**D-Alanyl-D-alanine**

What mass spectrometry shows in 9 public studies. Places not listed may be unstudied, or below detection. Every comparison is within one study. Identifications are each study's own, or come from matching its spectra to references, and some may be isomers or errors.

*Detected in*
larva (Danio rerio)	1 study
fruit (Eriobotrya japonica)	1 study
fibroblasts (Homo sapiens)	1 study
esophagus (Homo sapiens)	1 study
blood plasma (Homo sapiens)	1 study
liver (Macaca fascicularis)	1 study
blood serum (Macaca fascicularis)	1 study
hepatic portal vein serum (Macaca fascicularis)	1 study
skeletal muscle (Mus musculus)	1 study
soft tissue sarcoma (Mus musculus)	1 study
cultured cells (Mycobacterium tuberculosis)	1 study

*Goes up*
early stage ESCC tumour vs normal tissue — esophageal mucosa tissue from people with or without esophageal squamous cell carcinoma — 2.2× (n=16)

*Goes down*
ccpA mutant vs wild type, 3 h — Staphylococcus aureus UAMS-1 cells grown in TSB with 14 mM glucose — 1.7× (n=3)
CID661578 (10 µM, 24 h) vs DMSO — whole 5 dpf zebrafish larvae (pools of 10) — 1.9× (n=6)